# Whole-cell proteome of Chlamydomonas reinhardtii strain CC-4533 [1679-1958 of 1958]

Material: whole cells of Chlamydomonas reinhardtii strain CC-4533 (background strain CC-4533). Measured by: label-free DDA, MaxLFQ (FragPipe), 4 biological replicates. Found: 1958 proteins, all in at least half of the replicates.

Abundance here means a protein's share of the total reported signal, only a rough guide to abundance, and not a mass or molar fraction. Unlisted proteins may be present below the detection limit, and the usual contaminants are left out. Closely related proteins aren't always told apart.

rank	symbol	protein_name	amount (ppm)	found_in
1679	CHLRE_11g467556v5	DAAF9 N-terminal domain-containing protein	18	3/4
1680	CHLRE_02g142200v5	Glutathione S-transferase	18	2/4
1681	CHLRE_04g216100v5	Lactoylglutathione lyase	18	2/4
1682	ODA1	Outer dynein arm protein 1	18	3/4
1683	PBE1	-20S proteasome beta subunit E type beta 5 aka Cre10.g461950.t1.2	18	3/4
1684	FLVA	thylakoid flavodiiron protein	18	3/4
1685	NUP155	Nucleoporin 155 aka Cre09.g394350.t1.2	18	3/4
1686	RAB6	Small Rab-related GTPase aka Cre01.g047550.t1.2	18	4/4
1687	PDY1	Proline dehydrogenase	18	3/4
1688	UGD1	Similar to UDP-Glucose Dehydrogenase aka Cre07.g357200_4532.1	18	2/4
1689	GAPN1	Glyceraldehyde 3-phosphate dehydrogenase nonphosphorylating aka Cre12.g556600_4532.1	18	3/4
1690	ABCA3	__uncharacterized protein__ aka Cre14.g618400_4532.1	18	4/4
1691	CHLRE_16g689871v5	isoleucine--tRNA ligase	18	4/4
1692	CGL40	Conserved in the Green Lineage	18	2/4
1693	SEC1	Vesicle trafficking protein Sec1	18	3/4
1694	VPS5A	Subunit of Retromer complex aka Cre06.g281050_4532.1	17	3/4
1695	CHLRE_08g368700v5	Putative prot?ine N-methyltransferase aka Cre08.g368700_4532.1	17	3/4
1696	XAB2	Transcription-coupled DNA repair protein possible splicing factor aka Cre12.g513500.t1.2	17	3/4
1697	CHLRE_16g692800v5	Aldo/keto reductase aka Cre16.g692800_4532.1	17	4/4
1698	CYP771A1	Cytochrome P450 CYP197 superfamily aka Cre08.g384000_4532.1	17	4/4
1699	PSB34	PSII assembly protein	17	4/4
1700	RCL1	RNA terminal 3- phosphate cyclase aka Cre09.g400367.t1.1	17	3/4
1701	CGL77	Conserved in the Green Lineage aka Cre12.g552850_4532.1	17	3/4
1702	BSD1	-3-beta hydroxysteroid dehydrogenase aka Cre12.g518650.t1.2	17	3/4
1703	AGT2	Alanine-glyoxylate transaminase	17	3/4
1704	CHLRE_06g296400v5	Isovaleryl-CoA dehydrogenase, mitochondrial	17	2/4
1705	CGL67	Mpv17/PMP22 family protein with unknown function aka Cre16.g683750_4532.1	17	2/4
1706	AHA1	__uncharacterized protein__ aka Cre03.g199300_4532.1	17	3/4
1707	CHLRE_19g751247v5	ADP-ribosylation factor-like protein 2-binding protein	17	2/4
1708	CHLRE_05g230600v5	UV-B photoreceptor	17	3/4
1709	CHLRE_16g649350v5	Uncharacterized protein	17	2/4
1710	TCY1	tocopherol cyclase aka Cre01.g013801_4532.1	17	3/4
1711	CHLRE_09g392655v5	C2 NT-type domain-containing protein	17	4/4
1712	IFT56	Intraflagellar Transport Protein 56 aka Cre11.g467616_4532.1	17	2/4
1713	SAE2	__uncharacterized protein__ aka Cre06.g296983_4532.1	17	4/4
1714	FTSHI2	Chloroplast-import FtsH-like ATPase	17	3/4
1715	CHLRE_06g270750v5	Uncharacterized protein	17	3/4
1716	MCP15	Mitochondrial substrate carrier protein aka Cre03.g200543_4532.1	17	3/4
1717	CHLRE_16g681238v5	TrmE-type G domain-containing protein	17	2/4
1718	TLP1	Tubby-like protein aka Cre12.g520650_4532.1	16	3/4
1719	RPB2	DNA-directed RNA polymerase II 135 kDa polypeptide aka Cre02.g075150_4532.1	16	4/4
1720	CYP97A5	CYP97A5	16	2/4
1721	CHLRE_03g181200v5	methylcrotonoyl-CoA carboxylase	16	2/4
1722	CHLRE_13g603850v5	Uncharacterized protein	16	2/4
1723	CHLRE_16g648700v5	ABC transporter domain-containing protein	16	2/4
1724	CHLRE_07g315750v5	Ketoreductase domain-containing protein	16	3/4
1725	CHLRE_09g386743v5	Uncharacterized protein	16	2/4
1726	CHLRE_08g364700v5	RRM domain-containing protein	16	2/4
1727	CHLRE_03g169150v5	RRM domain-containing protein	16	4/4
1728	CHLRE_03g155850v5	SPOC domain-containing protein	16	2/4
1729	PPH1	Phosphoprotein phosphatase 2C-related aka Cre04.g218150_4532.4	15	4/4
1730	CHLRE_08g375200v5	EF-hand domain-containing protein	15	3/4
1731	HIS6	Phosphoribosylformimino-5-aminoimidazole carboxamide ribonucleotide isomerase aka Cre12.g495300_4532.1	15	2/4
1732	CHLRE_06g297750v5	SF3A3 splicing factor 3a subunit 3 aka Cre06.g297750_4532.1	15	2/4
1733	CHLRE_12g497850v5	Uncharacterized protein	15	2/4
1734	CHLRE_14g615050v5	Ubiquitin-like domain-containing protein	15	4/4
1735	CHLRE_07g322176v5	DNA-directed RNA polymerase subunit beta	15	3/4
1736	FAP2	TPR-domain Flagellar Associated Protein 2	15	3/4
1737	CDS1	Mitochondrial half-size ABC transporter membrane protein aka Cre12.g561550_4532.7	15	3/4
1738	SLY1	SM/Sec1-family protein SLY1 homolog aka Cre12.g521350.t1.2	15	3/4
1739	CHLRE_01g061442v5	Elongin-C	15	3/4
1740	FAP161	Flagellar Associated Protein 161 aka Cre13.g564400_4532.1	15	4/4
1741	STT3A	__uncharacterized protein__ aka Cre09.g387245_4532.1	15	3/4
1742	CHLRE_14g629550v5	THUMP domain-containing protein	15	3/4
1743	PRMT3	Protein arginine N-methyltransferase aka Cre16.g685900.t1.2	15	3/4
1744	CHLRE_12g543100v5	tRNA (adenine(58)-N(1))-methyltransferase non-catalytic subunit TRM6	15	2/4
1745	CGL26	Conserved in the Green Lineage aka Cre03.g151700_4532.1	15	3/4
1746	ICL2	Isocitrate lyase aka Cre03.g149250.t1.2	15	3/4
1747	CHLRE_03g213313v5	Uncharacterized protein	14	2/4
1748	CHLRE_07g344050v5	U3 small nucleolar RNA-associated protein 13 C-terminal domain-containing protein	14	4/4
1749	CHLRE_08g358900v5	Hypoxanthine phosphoribosyltransferase	14	2/4
1750	CHLRE_06g308350v5	Serine/threonine protein phosphatase 6 homolog metallophosphoesterase	14	2/4
1751	CHLRE_07g336200v5	ubiquitinyl hydrolase 1	14	4/4
1752	FKB62	Peptidyl-prolyl cis-trans isomerase FKBP-type aka Cre09.g398067.t1.1	14	3/4
1753	HEL61	DEAD/DEAH box helicase aka Cre16.g661900.t1.1	14	2/4
1754	CHLRE_01g029450v5	FACT complex subunit SSRP1	14	3/4
1755	HRP5	Hydroxyproline-rich glycoprotein aka Cre02.g089450_4532.1	14	2/4
1756	SMP12	U1 small nuclear ribonucleoprotein aka Cre16.g656250.t1.1	14	2/4
1757	GAP2	Glyceraldehyde 3-phosphate dehydrogenase aka Cre07.g354200_4532.1	14	3/4
1758	MPPA1	Mitochondrial processing peptidase alpha subunit aka Cre17.g722800_4532.1	14	2/4
1759	IFT80	Intraflagellar transport protein 80 aka Cre03.g204150.t1.2	14	2/4
1760	TMU3	tRNA (uracil-5-)-methyltransferase aka Cre12.g501100_4532.1	14	2/4
1761	STD1	Dual-Specificity Tyrosine-Regulated Protein Kinase involved in starch degradation	14	4/4
1762	NUOB4	NADH:ubiquinone oxidoreductase 13 kDa subunit aka Cre03.g204650.t1.2	14	2/4
1763	HAD1	Halo-acid dehalogenase-like hydrolase	13	3/4
1764	CHLRE_16g677850v5	Uncharacterized protein	13	3/4
1765	THB11	Truncated hemoglobin aka Cre16.g662750.t1.2	13	2/4
1766	CHLRE_13g577450v5	Glycerol-3-phosphate acyltransferase	13	4/4
1767	CHLRE_07g344900v5	Uncharacterized protein	13	3/4
1768	SRP54L	Similar to Chloroplast SRP54 aka Cre11.g479750_4532.1	13	2/4
1769	RPA1	DNA-directed RNA polymerase I subunit 1 aka Cre12.g529600.t1.2	13	4/4
1770	CHLRE_07g332800v5	U3 small nucleolar RNA-associated protein 22	13	3/4
1771	HEL58	DEAD/DEAH box helicase aka Cre12.g540200_4532.1	13	3/4
1772	THD1	putative threonine dehydratase and component psaA trans-splicing sub complex II aka Cre02.g073200.t1.2	13	2/4
1773	CHLRE_11g467759v5	Similar to AtTic21/PIC1	13	2/4
1774	LDH1	D-lactate dehydrogenase aka Cre07.g324550.t1.1	13	2/4
1775	ZNG2	CobW C-terminal domain-containing protein	13	2/4
1776	NUP205	Nucleoporin 205 aka Cre13.g578100.t1.1	13	3/4
1777	CHLRE_01g045640v5	Carbohydrate kinase PfkB domain-containing protein	13	3/4
1778	HYDA2	Iron hydrogenase aka Cre09.g396600.t1.1	13	2/4
1779	DHQS1	-3-dehydroquinate synthase aka Cre08.g368950_4532.1	13	3/4
1780	CHLRE_10g428050v5	Uncharacterized protein	12	3/4
1781	CHLRE_12g526850v5	DEAD box ATP-dependent RNA helicase	12	3/4
1782	CHLRE_06g278165v5	Peptidase M11 gametolysin domain-containing protein	12	2/4
1783	TSM2	Methionyl-tRNA synthetase	12	3/4
1784	CHLRE_02g106300v5	Uncharacterized protein	12	3/4
1785	CHLRE_04g217910v5	Uncharacterized protein	12	3/4
1786	CHLRE_11g468356v5	NUA/TPR/MLP1-2-like domain-containing protein	12	3/4
1787	CHLRE_02g117050v5	Protein tyrosine kinase aka Cre02.g117050_4532.1	12	2/4
1788	CHLRE_01g010832v5	Peptidase C1A papain C-terminal domain-containing protein	12	2/4
1789	CGL73	expressed protein Conserved in the Green Lineage aka Cre12.g510850.t1.2	12	2/4
1790	CHLM1	Mg protoporphyrin IX S-adenosyl methionine O-methyl transferase aka Cre12.g498550.t1.1	12	2/4
1791	CHLRE_16g675350v5	tripeptidyl-peptidase II	12	3/4
1792	PDI5	Protein disulfide isomerase aka Cre02.g104350_4532.1	12	2/4
1793	PRX6	Peroxiredoxin Q aka Cre10.g422300_4532.1	12	2/4
1794	CPL1	Conserved in the Plant Lineage aka Cre03.g182600_4532.1	12	4/4
1795	nad4	NADH dehydrogenase subunit 4	12	2/4
1796	CHLRE_12g554750v5	Ubiquitin-like Protein aka Cre12.g554750_4532.1	12	3/4
1797	SMP6B	U6 snRNA-associated Sm-like small nuclear riboprotein LSm4 aka Cre06.g251300.t1.2	11	2/4
1798	FAP5	Flagellar Associated Protein 5 aka Cre16.g687966_4532.1	11	2/4
1799	CHLRE_03g194250v5	Ubiquitin carboxyl-terminal hydrolase	11	2/4
1800	NAE1	__uncharacterized protein__ aka Cre01.g002350_4532.1	11	3/4
1801	IFT140	Intraflagellar Transport Protein 140 aka Cre08.g362650.t1.1	11	2/4
1802	CHLRE_17g725301v5	RRM domain-containing protein	11	3/4
1803	CHLRE_10g419550v5	Cyclic phosphodiesterase	11	2/4
1804	CHLRE_09g395362v5	Uncharacterized protein	11	2/4
1805	PTOX1	Plastid terminal oxidase	11	2/4
1806	CHLRE_06g306700v5	EF-hand domain-containing protein	11	2/4
1807	IFT81	Intraflagellar transport protein 81	11	2/4
1808	CHLRE_12g522300v5	EF-hand domain-containing protein	11	2/4
1809	NUP54	Conserved in the Green Lineage aka Cre12.g542950_4532.2	11	4/4
1810	ASB2	Phosphoribosylanthranilate isomerase 1 aka Cre12.g519000.t1.1	11	2/4
1811	RSP11	Radial Spoke Protein 11 aka Cre10.g465250.t1.2	11	4/4
1812	D1BLIC	Cytoplasmic dynein 2 light intermediate chain 1	11	3/4
1813	CHLRE_12g521750v5	Nucleoporin Nup133/Nup155-like N-terminal domain-containing protein	11	3/4
1814	CHLRE_07g315100v5	Thioredoxin domain-containing protein	11	2/4
1815	SFA1	SF-assemblin	11	3/4
1816	LYR2	Iron-sulfur protein biogenesis desulfurase-interacting protein 11 aka Cre08.g382850.t1.2	10	2/4
1817	CHLRE_03g196550v5	Found in Chlamydomonas Volvox and Micromonas but not strongly conserved elsewhere	10	2/4
1818	CHLRE_07g321200v5	SET domain-containing protein	10	3/4
1819	KIN10-2	Kinesin motor protein aka Cre10.g418950.t1.1	10	2/4
1820	FAP71	Flagellar Associated Protein 71 aka Cre06.g261900.t1.2	10	2/4
1821	POB26	Uncharacterized protein	10	3/4
1822	CHLRE_07g342920v5	Xaa-Pro dipeptidase	10	2/4
1823	CHLRE_16g671100v5	COP9 signalosome complex subunit 3	10	3/4
1824	NUP107	Nucleoporin 107	10	3/4
1825	CHLRE_36g759647v5	Sucrose phosphatase-like domain-containing protein	10	2/4
1826	CHLRE_06g250950v5	U2 snRNP auxiliary factor small subunit aka Cre06.g250950.t1.2	10	2/4
1827	CHLRE_12g540450v5	Uncharacterized protein	10	3/4
1828	ATG16	Autophagy related aka Cre08.g366150.t1.1	10	2/4
1829	RH39	possible DEAD-box helicase aka Cre01.g033832_4532.1	10	3/4
1830	CHLRE_09g410050v5	putative Cation-transporting ATPase aka Cre09.g410050.t1.2	9.7	4/4
1831	CHLRE_09g391949v5	Splicing factor U2af large subunit	9.7	2/4
1832	TSP4	C-terminal peptidase A aka Cre10.g420550.t1.1	9.6	2/4
1833	CHLRE_07g346350v5	CRAL-TRIO domain-containing protein	9.4	2/4
1834	RABL2	RAB-Like GTP Binding Protein 2 aka Cre17.g722350.t1.2	9.4	3/4
1835	HTB27	Histone H2B aka Cre17.g708600.t1.2	9.4	2/4
1836	TIM9	Mitochondrial inner membrane translocase subunit aka Cre01.g033400_4532.1	9.3	2/4
1837	FAP18	Flagellar Associated Protein 18 aka Cre10.g450450.t1.2	9.2	2/4
1838	CHLRE_17g715350v5	Arf-GAP domain-containing protein	9.1	2/4
1839	CTR3	Copper transport accessory protein aka Cre10.g434650_4532.1	9	2/4
1840	CHLRE_16g693203v5	ABC transporter domain-containing protein	9	3/4
1841	IFT52	Intraflagellar transport protein 52 aka Cre04.g219250.t1.2	8.9	2/4
1842	CHLRE_13g589870v5	Calcineurin-like phosphoesterase domain-containing protein	8.8	2/4
1843	CHLRE_14g629500v5	Coiled-coil domain-containing protein	8.8	2/4
1844	CHLRE_12g485550v5	hydroxymethylglutaryl-CoA lyase	8.7	2/4
1845	EFG10	Translation elongation factor EFG/EF2 LepA-related	8.7	2/4
1846	CHLRE_01g028600v5	Short-chain dehydrogenase/reductase	8.7	2/4
1847	FAP189	Coiled-Coil Flagellar Associated Protein 189 aka Cre13.g584400.t1.2	8.6	2/4
1848	NUP189	Nucleoporin 98-96 aka Cre02.g086887.t1.1	8.6	2/4
1849	VPS53	Subunit of GARP complex	8.6	2/4
1850	TEF18	Glutathione S-transferase-related protein aka Cre07.g319100_4532.1	8.5	2/4
1851	CHLREDRAFT_174358	1-acyl-sn-glycerol-3-phosphate acyltransferase CHLREDRAFT_174358	8.4	3/4
1852	URK2	Uridine kinase	8.4	2/4
1853	ERG6	-3-beta hydroxysteroid dehydrogenase/epimerase	8.3	3/4
1854	CHLRE_01g012450v5	HECT-type E3 ubiquitin transferase	8.3	3/4
1855	FLA8	Kinesin II Motor Protein	8.2	3/4
1856	DRC10	Dynein regulatory complex protein 10	8.1	2/4
1857	PLPA9	Plastid lipid associated protein aka Cre32.g802203_4532.1	8.1	2/4
1858	FAP7	Flagellar Associated Protein 7	8.1	2/4
1859	PDI3	Protein disulfide isomerase aka Cre16.g692751_4532.1	8.1	2/4
1860	RRM11	Putative ribosomal RNA methyltransferase aka Cre12.g529500.t1.2	8	2/4
1861	CHLRE_01g020400v5	WD40 repeat-containing protein SMU1	8	2/4
1862	FAP208	Ankyrin Repeat Flagellar Associated Protein 208	7.9	3/4
1863	DHC1	Inner Arm Dynein Heavy Chain 1/f-alpha heavy chain aka Cre12.g484250_4532.1	7.9	3/4
1864	CHLRE_13g582800v5	ATP-grasp domain-containing protein	7.9	2/4
1865	CGL74	conserved expressed TPR repeat protein	7.8	2/4
1866	OPR70	OctotricoPeptide Repeat Protein	7.6	2/4
1867	UBC18	RUB1/NEDD8 E2 conjugating enzyme aka Cre08.g370850.t1.1	7.6	2/4
1868	RBCMT1	ribulose-1 5 bisphosphate carboxylase oxygenase large subunit N-methyltransferase putative aka Cre16.g661350.t1.2	7.5	2/4
1869	CHLRE_06g268450v5	Uncharacterized protein	7.5	3/4
1870	CHLRE_08g378200v5	Pyridoxamine 5-phosphate oxidase	7.4	2/4
1871	CHLRE_04g215350v5	WD repeat-containing protein 75 second beta-propeller domain-containing protein	7.4	2/4
1872	CHLRE_09g400627v5	Coenzyme Q-binding protein COQ10 START domain-containing protein	7.2	2/4
1873	CHLRE_06g278202v5	Inositol-1-monophosphatase	7.1	2/4
1874	CHLRE_12g490650v5	Uncharacterized protein	7.1	2/4
1875	CHLRE_10g439600v5	Protein ROOT HAIR DEFECTIVE 3 homolog	7.1	2/4
1876	CHLRE_03g196850v5	U3 small nucleolar RNA-associated protein 15 C-terminal domain-containing protein	7	2/4
1877	PHC59	Pherophorin-chlamydomonas homolog 59	6.9	2/4
1878	GFY4	Putative acetate transporter aka Cre17.g702900.t1.2	6.9	2/4
1879	FAP148	Cation Channel Domain Flagellar Associated Protein 148 aka Cre10.g434600.t1.2	6.8	2/4
1880	CHLRE_06g273500v5	Apyrase ortholog aka Cre06.g273500_4532.1	6.8	2/4
1881	CHLRE_09g412750v5	non-specific serine/threonine protein kinase	6.8	2/4
1882	DEG1	Deg protease	6.7	2/4
1883	CHLRE_06g310950v5	FAD-dependent oxidoreductase aka Cre06.g310950.t1.2	6.7	2/4
1884	CHLRE_06g275300v5	NFACT RNA-binding domain-containing protein	6.6	2/4
1885	CHLRE_17g738200v5	PRC-barrel domain-containing protein	6.6	2/4
1886	CHLRE_12g555550v5	Gelsolin-like domain-containing protein	6.6	2/4
1887	CHLRE_06g283800v5	Uncharacterized protein	6.6	3/4
1888	EFG4	Translation elongation factor Tu family protein aka Cre13.g565750_4532.2	6.4	2/4
1889	NUP93	Nucleoporin 93 aka Cre17.g717800.t1.2	6.3	2/4
1890	ftsH	ATP-dependent zinc metalloprotease	6.2	3/4
1891	TIC56	__uncharacterized protein__ aka Cre17.g727100_4532.1	6.1	2/4
1892	PDI6	Protein disulfide isomerase	6	2/4
1893	CHLRE_11g482483v5	Antiviral helicase	6	3/4
1894	CHLRE_17g726050v5	Similar to Ubiquitin-Specific Protease	6	2/4
1895	PRP20	Putative Utp21 subunit of U3 snoRNP aka Cre10.g466250_4532.1	6	2/4
1896	VPS26	Subunit of Retromer complex aka Cre09.g414200.t1.2	5.9	2/4
1897	CHLRE_06g270050v5	Uncharacterized protein	5.9	2/4
1898	ANK22b	CR074 protein	5.9	2/4
1899	TERC1	Thylakoid protein integration factor aka Cre17.g712400.t1.2	5.8	2/4
1900	CHLRE_06g282900v5	Uncharacterized protein	5.8	2/4
1901	PGM4	phosphoglycerate mutase	5.6	2/4
1902	CHLRE_02g084750v5	RRM domain-containing protein	5.6	2/4
1903	SPAG1	Sperm-associated antigen 1 aka Cre12.g556100.t1.2	5.5	2/4
1904	CHLRE_13g579850v5	Endoplasmic reticulum-Golgi intermediate compartment protein 3	5.5	2/4
1905	FAP39	Flagellar Associated Protein 39	5.5	2/4
1906	CHLRE_09g397549v5	GBF-interacting protein 1 N-terminal domain-containing protein	5.5	2/4
1907	CHLRE_02g110500v5	K Homology domain-containing protein	5.4	2/4
1908	Cre23.g802172_4532.1	__uncharacterized protein__	5.3	2/4
1909	RSP16	Radial Spoke Protein 16 aka Cre12.g511050.t1.2	5.3	2/4
1910	VAMP72	Endosomal R-SNARE protein Vamp7/Nyv1-family (R.III) aka Cre04.g225900.t1.2	5.2	2/4
1911	TOR1	Target of rapamycin 1 aka Cre09.g400553.t1.1	5.2	2/4
1912	HLM1	Histone-lysine N-methyltransferase aka Cre01.g004350.t1.2	5.1	2/4
1913	CHLRE_12g486550v5	Flagellar associated protein	5.1	2/4
1914	CHLRE_12g547300v5	ABC transporter domain-containing protein	5	2/4
1915	MME5	NADP malic enzyme aka Cre01.g022500_4532.1	5	2/4
1916	CHLRE_08g382950v5	Uncharacterized protein	4.9	2/4
1917	CHLRE_09g394621v5	CBM20 domain-containing protein	4.9	2/4
1918	CHLRE_09g396326v5	GYF domain-containing protein	4.9	2/4
1919	SEC23A	COP-II coat subunit aka Cre03.g180850.t1.2	4.9	2/4
1920	CYN16	Cyclophilin	4.8	2/4
1921	XPO2	Exportin-t aka Cre12.g496200.t1.2	4.8	2/4
1922	MCP10	Mitochondrial substrate carrier protein	4.8	2/4
1923	CHLRE_01g007774v5	RING-type domain-containing protein	4.8	2/4
1924	CHLRE_13g592150v5	DEAD/DEAH box helicase possible nuclear pre-mRNA splicing factor aka Cre13.g592150.t1.2	4.7	2/4
1925	CHLRE_13g564050v5	PsbP C-terminal domain-containing protein	4.7	2/4
1926	DOI1	outer arm dynein interacting protein aka Cre12.g552900_4532.1	4.7	2/4
1927	FAP160	Diphosphoinositol Pentakisphosphate Kinase aka Cre03.g185500.t1.1	4.6	2/4
1928	PUF4	Puf protein aka Cre16.g649600_4532.1	4.5	2/4
1929	CHLRE_01g057061v5	Uncharacterized protein	4.5	2/4
1930	CHLRE_09g395650v5	Rieske-like [2Fe-2S] domain-containing protein	4.4	2/4
1931	DCC1	Outer Arm Dynein Docking Complex 1 aka Cre17.g703850_4532.1	4.4	2/4
1932	SPT6		4.3	2/4
1933	CHLRE_11g467647v5	COP9 signalosome complex subunit 6	4.2	2/4
1934	RRP43	Rrp42-like exosome component aka Cre10.g440900_4532.1	4.1	2/4
1935	CHLRE_12g538500v5	Small-subunit processome Utp12 domain-containing protein	4	2/4
1936	PIK1	Phosphatidylinositol 4-kinase aka Cre05.g245550.t1.1	4	2/4
1937	AOD1	Acetylornithine deacetylase	3.9	2/4
1938	CHLRE_09g395436v5	RRM domain-containing protein	3.7	2/4
1939	CHLRE_16g655600v5	VASt domain-containing protein	3.7	2/4
1940	CHLRE_17g708100v5	Similar to Hypoxanthine-Guanine	3.6	2/4
1941	CHLRE_03g175750v5	JmjC domain-containing protein	3.4	2/4
1942	CHLRE_05g242858v5	Uncharacterized protein	3.3	4/4
1943	CHLRE_07g313122v5	Probable glutamyl endopeptidase, chloroplastic	3.3	3/4
1944	RPB1	DNA-directed RNA polymerase II largest subunit aka Cre16.g680900.t1.2	3.2	2/4
1945	CHLRE_14g621000v5	Pre-mRNA splicing factor aka Cre14.g621000.t1.2	3.2	2/4
1946	FAP59	Flagellar Associated Protein 59 aka Cre17.g701250.t1.2	3.1	2/4
1947	THK3	Thymidine kinase aka Cre12.g493550.t1.2	3	2/4
1948	CCB4	conserved protein required for cytochrome b6 assembly aka Cre08.g382300_4532.1	2.9	2/4
1949	AMI2	putative amidase aka Cre11.g467630.t1.1	2.8	2/4
1950	CHLRE_16g668150v5	Flagellar associated protein	2.8	2/4
1951	PFD3	Prefoldin molecular chaperone subunit 3 aka Cre06.g261650_4532.1	2.4	2/4
1952	NFO1	NADH:flavin oxidoreductase/NADH oxidase	2.2	2/4
1953	NZF1	CCCH-type zinc finger protein aka Cre11.g476200.t1.2	2.1	2/4
1954	CHLRE_16g684150v5	DUF7880 domain-containing protein	1.6	2/4
1955	CHLRE_06g278168v5	Fe/B12 periplasmic-binding domain-containing protein	1.5	2/4
1956	CHLRE_16g683550v5	Methionine synthase reductase	1.2	2/4
1957	NOP14	Nucleolar protein	1	2/4
1958	GAS31	Pherophorin family protein	0.85	2/4